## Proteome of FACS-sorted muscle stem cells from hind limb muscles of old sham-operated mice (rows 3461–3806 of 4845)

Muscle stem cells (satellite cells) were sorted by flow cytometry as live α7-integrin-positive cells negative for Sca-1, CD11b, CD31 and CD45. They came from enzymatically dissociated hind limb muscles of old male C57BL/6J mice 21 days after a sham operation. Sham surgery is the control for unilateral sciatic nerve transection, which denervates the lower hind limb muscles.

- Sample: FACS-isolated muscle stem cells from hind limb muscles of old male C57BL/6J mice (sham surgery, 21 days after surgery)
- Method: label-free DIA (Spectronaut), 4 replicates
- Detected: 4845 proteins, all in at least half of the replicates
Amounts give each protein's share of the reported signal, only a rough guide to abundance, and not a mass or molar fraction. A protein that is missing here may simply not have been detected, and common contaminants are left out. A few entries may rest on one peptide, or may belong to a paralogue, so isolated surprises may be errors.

- Pex14 – Peroxisomal membrane protein PEX14  23 ppm
- Tmem87a – Transmembrane protein 87A  23 ppm
- Mecr – Enoyl-[acyl-carrier-protein] reductase, mitochondrial  23 ppm
- Mettl3 – N(6)-adenosine-methyltransferase catalytic subunit METTL3  23 ppm
- Golph3 – Golgi phosphoprotein 3  23 ppm
- Fbn1 – Fibrillin-1  23 ppm
- Prkaca – cAMP-dependent protein kinase catalytic subunit alpha  23 ppm
- Arpc5l – Actin-related protein 2/3 complex subunit 5-like protein  23 ppm
- Rrp12 – RRP12-like protein  23 ppm
- Tbl1x – F-box-like/WD repeat-containing protein TBL1X  23 ppm
- Maf1 – Repressor of RNA polymerase III transcription MAF1 homolog  23 ppm
- Q8K039 – Uncharacterized protein KIAA1143 homolog  23 ppm
- Pdcd2 – Programmed cell death protein 2  23 ppm
- Slc44a1 – Choline transporter-like protein 1  23 ppm
- Pkd2 – Polycystin-2  23 ppm
- Padi2 – Protein-arginine deiminase type-2  23 ppm
- Nle1 – Notchless protein homolog 1  23 ppm
- Nudt4 – Diphosphoinositol polyphosphate phosphohydrolase 2  23 ppm
- Galnt1 – Polypeptide N-acetylgalactosaminyltransferase 1  23 ppm
- Prkcq – Protein kinase C theta type  23 ppm
- Ilvbl – 2-hydroxyacyl-CoA lyase 2  23 ppm
- Scn4b – Sodium channel regulatory subunit beta-4  23 ppm
- Six1/Six2 – Homeobox protein SIX1  23 ppm
- Tnpo3 – Transportin-3  23 ppm
- Rbm5 – RNA-binding protein 5  23 ppm
- Heyl – Hairy/enhancer-of-split related with YRPW motif-like protein  23 ppm
- Dnmt1 – DNA (cytosine-5)-methyltransferase 1  23 ppm
- Nrbp2 – Nuclear receptor-binding protein 2  23 ppm
- Mfn2 – Mitofusin-2  23 ppm
- Mapk14 – Mitogen-activated protein kinase 14  23 ppm
- Tpcn1 – Two pore calcium channel protein 1  23 ppm
- Mtor – Serine/threonine-protein kinase mTOR  23 ppm
- Exog – Nuclease EXOG, mitochondrial  23 ppm
- Pmm1 – Phosphomannomutase 1  23 ppm
- Ptpn9 – Tyrosine-protein phosphatase non-receptor type 9  23 ppm
- Hikeshi – Protein Hikeshi  23 ppm
- Akt1s1 – Proline-rich AKT1 substrate 1  23 ppm
- Gpd1 – Glycerol-3-phosphate dehydrogenase [NAD(+)], cytoplasmic  23 ppm
- Stx8 – Syntaxin-8  23 ppm
- Heatr5b – HEAT repeat-containing protein 5B  23 ppm
- Fam177a1 – Protein FAM177A1  23 ppm
- Elmo2 – Engulfment and cell motility protein 2  23 ppm
- Rabep1 – Rab GTPase-binding effector protein 1  23 ppm
- Sytl2 – Synaptotagmin-like protein 2  23 ppm
- Isca2 – Iron-sulfur cluster assembly 2 homolog, mitochondrial  23 ppm
- Emc3 – ER membrane protein complex subunit 3  23 ppm
- Cma1 – Chymase  23 ppm
- Rerg – Ras-related and estrogen-regulated growth inhibitor  23 ppm
- Nf2 – Merlin  23 ppm
- Nherf2 – Na(+)/H(+) exchange regulatory cofactor NHE-RF2  23 ppm
- Dtx3 – Probable E3 ubiquitin-protein ligase DTX3  23 ppm
- Trim56 – E3 ubiquitin-protein ligase TRIM56  23 ppm
- Ythdc1 – YTH domain-containing protein 1  23 ppm
- Ntmt1 – N-terminal Xaa-Pro-Lys N-methyltransferase 1  23 ppm
- Otud4 – OTU domain-containing protein 4  23 ppm
- Grsf1 – G-rich sequence factor 1  23 ppm
- Nfkbib – NF-kappa-B inhibitor beta  23 ppm
- Gusb – Beta-glucuronidase  23 ppm
- Rrp15 – RRP15-like protein  23 ppm
- Pdk3 – [Pyruvate dehydrogenase (acetyl-transferring)] kinase isozyme 3, mitochondrial  23 ppm
- Specc1l – Cytospin-A  23 ppm
- Ptrh2 – Peptidyl-tRNA hydrolase 2, mitochondrial  23 ppm
- Fnbp1 – Formin-binding protein 1  23 ppm
- Antxr2 – Anthrax toxin receptor 2  23 ppm
- Pde3a – cGMP-inhibited 3',5'-cyclic phosphodiesterase 3A  23 ppm
- Rpp40 – Ribonuclease P protein subunit p40  23 ppm
- Tacc2 – Transforming acidic coiled-coil-containing protein 2  23 ppm
- Ccdc9 – Coiled-coil domain-containing protein 9  23 ppm
- Hal – Histidine ammonia-lyase  23 ppm
- Dcun1d1 – DCN1-like protein 1  23 ppm
- Prkcd – Protein kinase C delta type  23 ppm
- Dock11 – Dedicator of cytokinesis protein 11  23 ppm
- Fyco1 – FYVE and coiled-coil domain-containing protein 1  23 ppm
- Ecsit – Evolutionarily conserved signaling intermediate in Toll pathway, mitochondrial  23 ppm
- Acbd5 – Acyl-CoA-binding domain-containing protein 5  22 ppm
- Mcm4 – DNA replication licensing factor MCM4  22 ppm
- Fmnl3 – Formin-like protein 3  22 ppm
- Enpp4 – Bis(5'-adenosyl)-triphosphatase enpp4  22 ppm
- Plekha2 – Pleckstrin homology domain-containing family A member 2  22 ppm
- Med16 – Mediator of RNA polymerase II transcription subunit 16  22 ppm
- Slc30a9 – Proton-coupled zinc antiporter SLC30A9, mitochondrial  22 ppm
- Nt5c3a – Cytosolic 5'-nucleotidase 3A  22 ppm
- Txnl4a – Thioredoxin-like protein 4A  22 ppm
- Ttc1 – Tetratricopeptide repeat protein 1  22 ppm
- Tbl3 – Transducin beta-like protein 3  22 ppm
- Cdk2ap1 – Cyclin-dependent kinase 2-associated protein 1  22 ppm
- Mlst8 – Target of rapamycin complex subunit LST8  22 ppm
- Ppan – Suppressor of SWI4 1 homolog  22 ppm
- Pcbd2 – Pterin-4-alpha-carbinolamine dehydratase 2  22 ppm
- Copz2 – Coatomer subunit zeta-2  22 ppm
- Map6 – Microtubule-associated protein 6  22 ppm
- Ubxn4 – UBX domain-containing protein 4  22 ppm
- Xpnpep3 – Xaa-Pro aminopeptidase 3  22 ppm
- Lmf2 – Lipase maturation factor 2  22 ppm
- Bcas1 – Breast carcinoma-amplified sequence 1 homolog  22 ppm
- Txlna – Alpha-taxilin  22 ppm
- Lmbrd1 – Lysosomal cobalamin transport escort protein LMBD1  22 ppm
- Garem1 – GRB2-associated and regulator of MAPK protein  22 ppm
- Ciapin1 – Anamorsin  22 ppm
- Thoc7 – THO complex subunit 7 homolog  22 ppm
- Endog – Endonuclease G, mitochondrial  22 ppm
- Dhrs7c – Dehydrogenase/reductase SDR family member 7C  22 ppm
- Fam98a – Protein FAM98A  22 ppm
- Tsg101 – Tumor susceptibility gene 101 protein  22 ppm
- Gmeb2 – Glucocorticoid modulatory element-binding protein 2  22 ppm
- Dnajb12 – DnaJ homolog subfamily B member 12  22 ppm
- Znf143 – Zinc finger protein 143  22 ppm
- Ankrd44 – Serine/threonine-protein phosphatase 6 regulatory ankyrin repeat subunit B  22 ppm
- Nt5dc3 – 5'-nucleotidase domain-containing protein 3  22 ppm
- Pitpnc1 – Cytoplasmic phosphatidylinositol transfer protein 1  22 ppm
- Stx5 – Syntaxin-5  22 ppm
- Unc119b – Protein unc-119 homolog B  22 ppm
- Mff – Mitochondrial fission factor  22 ppm
- Uqcc3 – Ubiquinol-cytochrome-c reductase complex assembly factor 3  22 ppm
- Vps4b – Vacuolar protein sorting-associated protein 4B  22 ppm
- Sparcl1 – SPARC-like protein 1  22 ppm
- Alg2 – Alpha-1,3/1,6-mannosyltransferase ALG2  22 ppm
- Ksr1 – Kinase suppressor of Ras 1  22 ppm
- Thoc3 – THO complex subunit 3  22 ppm
- Rnf14 – E3 ubiquitin-protein ligase RNF14  22 ppm
- Sin3b – Paired amphipathic helix protein Sin3b  22 ppm
- Rabac1 – Prenylated Rab acceptor protein 1  22 ppm
- Abcg2 – Broad substrate specificity ATP-binding cassette transporter ABCG2  22 ppm
- Bccip – BRCA2 and CDKN1A-interacting protein  22 ppm
- Cdk9 – Cyclin-dependent kinase 9  22 ppm
- Aaas – Aladin  22 ppm
- Cdk4 – Cyclin-dependent kinase 4  22 ppm
- Pfdn5 – Prefoldin subunit 5  22 ppm
- Ing3 – Inhibitor of growth protein 3  22 ppm
- Uck1 – Uridine-cytidine kinase 1  22 ppm
- Get4 – Golgi to ER traffic protein 4 homolog  22 ppm
- Lsm14b – Protein LSM14 homolog B  22 ppm
- Gfm1 – Elongation factor G, mitochondrial  22 ppm
- Engase – Cytosolic endo-beta-N-acetylglucosaminidase  22 ppm
- Arfgap1 – ADP-ribosylation factor GTPase-activating protein 1  22 ppm
- Pus7l – Pseudouridylate synthase PUS7L  22 ppm
- Psmb9 – Proteasome subunit beta type-9  22 ppm
- Ints11 – Integrator complex subunit 11  22 ppm
- Mrfap1 – MORF4 family-associated protein 1  22 ppm
- Jmjd6 – Bifunctional arginine demethylase and lysyl-hydroxylase JMJD6  22 ppm
- Tmem168 – Transmembrane protein 168  22 ppm
- Dgat1 – Diacylglycerol O-acyltransferase 1  22 ppm
- Coa3 – Cytochrome c oxidase assembly factor 3 homolog, mitochondrial  22 ppm
- Cwc15 – Spliceosome-associated protein CWC15 homolog  22 ppm
- Pold3 – DNA polymerase delta subunit 3  22 ppm
- Tmem256 – Transmembrane protein 256  22 ppm
- Irf2 – Interferon regulatory factor 2  22 ppm
- Wiz – Protein Wiz  22 ppm
- Prpf38a – Pre-mRNA-splicing factor 38A  21 ppm
- Coasy – Bifunctional coenzyme A synthase  21 ppm
- Llph – Protein LLP homolog  21 ppm
- Bcl7a – B-cell CLL/lymphoma 7 protein family member A  21 ppm
- Alg9 – Alpha-1,2-mannosyltransferase ALG9  21 ppm
- Casp3 – Caspase-3  21 ppm
- Rnf214 – RING finger protein 214  21 ppm
- Taco1 – Translational activator of cytochrome c oxidase 1  21 ppm
- Bcl2l2 – Bcl-2-like protein 2  21 ppm
- Fahd2a – Oxaloacetate tautomerase Fahd2a, mitochondrial  21 ppm
- Efr3a – Protein EFR3 homolog A  21 ppm
- Lgals3 – Galectin-3  21 ppm
- Pop4 – Ribonuclease P protein subunit p29  21 ppm
- Dhfr – Dihydrofolate reductase  21 ppm
- Rnaset2 – Ribonuclease T2  21 ppm
- Cpne2 – Copine-2  21 ppm
- Exoc6b – Exocyst complex component 6B  21 ppm
- Heatr3 – HEAT repeat-containing protein 3  21 ppm
- Naa30 – N-alpha-acetyltransferase 30  21 ppm
- Mrgbp – MRG/MORF4L-binding protein  21 ppm
- Oga – Protein O-GlcNAcase  21 ppm
- Ano6 – Anoctamin-6  21 ppm
- Appl2 – DCC-interacting protein 13-beta  21 ppm
- Fos – Protein c-Fos  21 ppm
- Pelp1 – Proline-, glutamic acid- and leucine-rich protein 1  21 ppm
- Carnmt1 – Carnosine N-methyltransferase  21 ppm
- Commd2 – COMM domain-containing protein 2  21 ppm
- Utp11 – Probable U3 small nucleolar RNA-associated protein 11  21 ppm
- Cyrib – CYFIP-related Rac1 interactor B  21 ppm
- Erbin – Erbin  21 ppm
- Ccdc124 – Coiled-coil domain-containing protein 124  21 ppm
- Ubl7 – Ubiquitin-like protein 7  21 ppm
- Mmab – Corrinoid adenosyltransferase MMAB  21 ppm
- Coa6 – Cytochrome c oxidase assembly factor 6 homolog  21 ppm
- Syap1 – Synapse-associated protein 1  21 ppm
- Mcm6 – DNA replication licensing factor MCM6  21 ppm
- Srpk2 – SRSF protein kinase 2  21 ppm
- Dhx30 – ATP-dependent RNA helicase DHX30  21 ppm
- Pom121 – Nuclear envelope pore membrane protein POM 121  21 ppm
- Ephx2 – Bifunctional epoxide hydrolase 2  21 ppm
- Dnajb2 – DnaJ homolog subfamily B member 2  21 ppm
- Trmu – Mitochondrial tRNA-specific 2-thiouridylase 1  21 ppm
- Mrps23 – Small ribosomal subunit protein mS23  21 ppm
- Nol6 – Nucleolar protein 6  21 ppm
- Eif2b4 – Translation initiation factor eIF2B subunit delta  21 ppm
- Brms1l – Breast cancer metastasis-suppressor 1-like protein  21 ppm
- Cbx7 – Chromobox protein homolog 7  21 ppm
- Mapkapk2 – MAP kinase-activated protein kinase 2  21 ppm
- Bcl6 – B-cell lymphoma 6 protein homolog  21 ppm
- Cpsf4 – Cleavage and polyadenylation specificity factor subunit 4  21 ppm
- Mia2 – Melanoma inhibitory activity protein 2  21 ppm
- Polr3f – DNA-directed RNA polymerase III subunit RPC6  21 ppm
- Aga – N(4)-(beta-N-acetylglucosaminyl)-L-asparaginase  21 ppm
- Nup188 – Nucleoporin NUP188  21 ppm
- Leo1 – RNA polymerase-associated protein LEO1  21 ppm
- Rbpms2 – RNA-binding protein with multiple splicing 2  21 ppm
- Tspan7 – Tetraspanin-7  21 ppm
- Bicd2 – Protein bicaudal D homolog 2  21 ppm
- Dnajc11 – DnaJ homolog subfamily C member 11  21 ppm
- Rftn2 – Raftlin-2  21 ppm
- Calcoco1 – Calcium-binding and coiled-coil domain-containing protein 1  21 ppm
- Commd9 – COMM domain-containing protein 9  21 ppm
- Wdr48 – WD repeat-containing protein 48  20 ppm
- Snrk – SNF-related serine/threonine-protein kinase  20 ppm
- Mgmt – Methylated-DNA--protein-cysteine methyltransferase  20 ppm
- Maz – Myc-associated zinc finger protein  20 ppm
- Hddc2 – 5'-deoxynucleotidase HDDC2  20 ppm
- Pof1b – Protein POF1B  20 ppm
- Mon2 – Protein MON2 homolog  20 ppm
- Man2b1 – Lysosomal alpha-mannosidase  20 ppm
- Itga5 – Integrin alpha-5  20 ppm
- Ptges2 – Prostaglandin E synthase 2  20 ppm
- Cars1 – Cysteine--tRNA ligase, cytoplasmic  20 ppm
- Uckl1 – Uridine-cytidine kinase-like 1  20 ppm
- Mblac2 – Acyl-coenzyme A thioesterase MBLAC2  20 ppm
- Acp2 – Lysosomal acid phosphatase  20 ppm
- Gigyf2 – GRB10-interacting GYF protein 2  20 ppm
- Nol11 – Nucleolar protein 11  20 ppm
- Rsrc1 – Serine/Arginine-related protein 53  20 ppm
- Eif3m – Eukaryotic translation initiation factor 3 subunit M  20 ppm
- Serping1 – Plasma protease C1 inhibitor  20 ppm
- Cuedc1 – CUE domain-containing protein 1  20 ppm
- Pdcl3 – Phosducin-like protein 3  20 ppm
- Camk1 – Calcium/calmodulin-dependent protein kinase type 1  20 ppm
- Nf1 – Neurofibromin  20 ppm
- Sufu – Suppressor of fused homolog  20 ppm
- Pdzd11 – PDZ domain-containing protein 11  20 ppm
- Ptp4a2/Ptp4a1 – Protein tyrosine phosphatase type IVA 2  20 ppm
- Phf10 – PHD finger protein 10  20 ppm
- Rfc4 – Replication factor C subunit 4  20 ppm
- Hspg2 – Basement membrane-specific heparan sulfate proteoglycan core protein  20 ppm
- Tmem186 – Transmembrane protein 186  20 ppm
- Zgpat – Zinc finger CCCH-type with G patch domain-containing protein  20 ppm
- Xpot – Exportin-T  20 ppm
- Arhgef25 – Rho guanine nucleotide exchange factor 25  20 ppm
- Thap11 – THAP domain-containing protein 11  20 ppm
- Pcnt – Pericentrin  20 ppm
- Ppox – Protoporphyrinogen oxidase  20 ppm
- Ift57 – Intraflagellar transport protein 57 homolog  20 ppm
- Zmynd11 – Zinc finger MYND domain-containing protein 11  20 ppm
- Mrps2 – Small ribosomal subunit protein uS2m  20 ppm
- Ppm1d – Protein phosphatase 1D  20 ppm
- Vps26c – Vacuolar protein sorting-associated protein 26C  20 ppm
- Med10 – Mediator of RNA polymerase II transcription subunit 10  20 ppm
- Commd3 – COMM domain-containing protein 3  20 ppm
- Akr1c6/Akr1c18/Akr1c21 – Estradiol 17 beta-dehydrogenase 5  20 ppm
- Stx18 – Syntaxin-18  20 ppm
- Vamp7 – Vesicle-associated membrane protein 7  20 ppm
- Snf8 – Vacuolar-sorting protein SNF8  20 ppm
- Wnk1 – Serine/threonine-protein kinase WNK1  20 ppm
- Nipbl – Nipped-B-like protein  20 ppm
- Tp53rkb – EKC/KEOPS complex subunit Tp53rkb  20 ppm
- Fcho2 – F-BAR domain only protein 2  20 ppm
- Nol7 – U3 small nucleolar RNA-associated protein NOL7  20 ppm
- Trappc5 – Trafficking protein particle complex subunit 5  20 ppm
- Dock1 – Dedicator of cytokinesis protein 1  20 ppm
- Cnih4 – Protein cornichon homolog 4  20 ppm
- Las1l – Ribosomal biogenesis protein LAS1L  20 ppm
- Prpf18 – Pre-mRNA-splicing factor 18  20 ppm
- Dtnb – Dystrobrevin beta  20 ppm
- Ctps1 – CTP synthase 1  20 ppm
- Wac – WW domain-containing adapter protein with coiled-coil  19 ppm
- Txndc9 – Thioredoxin domain-containing protein 9  19 ppm
- Lamtor3 – Ragulator complex protein LAMTOR3  19 ppm
- Wls – Protein wntless homolog  19 ppm
- Sumf2 – Inactive C-alpha-formylglycine-generating enzyme 2  19 ppm
- Slc27a4 – Long-chain fatty acid transport protein 4  19 ppm
- Myo6 – Unconventional myosin-VI  19 ppm
- Hdac4 – Histone deacetylase 4  19 ppm
- Araf – Serine/threonine-protein kinase A-Raf  19 ppm
- Gfer – FAD-linked sulfhydryl oxidase ALR  19 ppm
- Pard3 – Partitioning defective 3 homolog  19 ppm
- Gclm – Glutamate--cysteine ligase regulatory subunit  19 ppm
- Wapl – Wings apart-like protein homolog  19 ppm
- Mrpl1 – Large ribosomal subunit protein uL1m  19 ppm
- Man2a1 – Alpha-mannosidase 2  19 ppm
- Rab3a – Ras-related protein Rab-3A  19 ppm
- Trappc2l – Trafficking protein particle complex subunit 2-like protein  19 ppm
- Pcyt2 – Ethanolamine-phosphate cytidylyltransferase  19 ppm
- Vamp8 – Vesicle-associated membrane protein 8  19 ppm
- Pard3b – Partitioning defective 3 homolog B  19 ppm
- Lrrc40 – Leucine-rich repeat-containing protein 40  19 ppm
- Cxcr4 – C-X-C chemokine receptor type 4  19 ppm
- Dock9 – Dedicator of cytokinesis protein 9  19 ppm
- Tor1aip2 – Torsin-1A-interacting protein 2  19 ppm
- Epm2aip1 – EPM2A-interacting protein 1  19 ppm
- Phf23 – PHD finger protein 23  19 ppm
- Clasp1 – CLIP-associating protein 1  19 ppm
- Mgp – Matrix Gla protein  19 ppm
- Sel1l – Protein sel-1 homolog 1  19 ppm
- Ormdl3 – ORM1-like protein 3  19 ppm
- Szrd1 – SUZ RNA-binding domain-containing  19 ppm
- Rhbdf1 – Inactive rhomboid protein 1  19 ppm
- Anks1a – Ankyrin repeat and SAM domain-containing protein 1A  19 ppm
- Ric8a – Chaperone Ric-8A  19 ppm
- Trmt10a – tRNA methyltransferase 10 homolog A  19 ppm
- Ppm1f – Protein phosphatase 1F  19 ppm
- Fahd1 – Oxaloacetate tautomerase FAHD1, mitochondrial  19 ppm
- Zpr1 – Zinc finger protein ZPR1  19 ppm
- Pnpla8 – Calcium-independent phospholipase A2-gamma  19 ppm
- Sp1 – Transcription factor Sp1  19 ppm
- Msrb2 – Methionine-R-sulfoxide reductase B2, mitochondrial  19 ppm
- Ube2d1 – Ubiquitin-conjugating enzyme E2 D1  19 ppm
- Cep112 – Centrosomal protein of 112 kDa  19 ppm
- Ftsj3 – pre-rRNA 2'-O-ribose RNA methyltransferase FTSJ3  19 ppm
- Fam210a – Protein FAM210A  19 ppm
- Vamp3 – Vesicle-associated membrane protein 3  19 ppm
- Vps36 – Vacuolar protein-sorting-associated protein 36  19 ppm
- Spats2l – SPATS2-like protein  19 ppm
- Mapk9 – Mitogen-activated protein kinase 9  19 ppm
- Hopx – Homeodomain-only protein  19 ppm
- Hexa – Beta-hexosaminidase subunit alpha  19 ppm
- Apod – Apolipoprotein D  19 ppm
- Vmp1 – Vacuole membrane protein 1  19 ppm
- Rxra – Retinoic acid receptor RXR-alpha  19 ppm
- Macf1 – Microtubule-actin cross-linking factor 1, isoforms 1/2/3/4  19 ppm
- Wdr13 – WD repeat-containing protein 13  19 ppm
- Ror1 – Inactive tyrosine-protein kinase transmembrane receptor ROR1  19 ppm
- Arf2 – ADP-ribosylation factor 2  19 ppm
- Ahcyl2 – Putative adenosylhomocysteinase 3  19 ppm
- Washc2 – WASH complex subunit 2  19 ppm
- Slc33a1 – Acetyl-coenzyme A transporter 1  19 ppm
- Afg1l – AFG1-like ATPase  19 ppm
- Rsbn1 – Lysine-specific demethylase 9  19 ppm
- Mrpl27 – Large ribosomal subunit protein bL27m  19 ppm
- Prox1 – Prospero homeobox protein 1  19 ppm
- Selenoo – Protein adenylyltransferase SelO, mitochondrial  19 ppm
- Scfd2 – Sec1 family domain-containing protein 2  19 ppm
- Trim12a – Tripartite motif-containing protein 12A  19 ppm
- Inip – SOSS complex subunit C  19 ppm
- Mrpl21 – Large ribosomal subunit protein bL21m  18 ppm
- Ptdss2 – Phosphatidylserine synthase 2  18 ppm
- Ripk1 – Receptor-interacting serine/threonine-protein kinase 1  18 ppm
- Ddrgk1 – DDRGK domain-containing protein 1  18 ppm
- Cwc27 – Spliceosome-associated protein CWC27 homolog  18 ppm
- Txnip – Thioredoxin-interacting protein  18 ppm
- Trappc4 – Trafficking protein particle complex subunit 4  18 ppm
- Ranbp10 – Ran-binding protein 10  18 ppm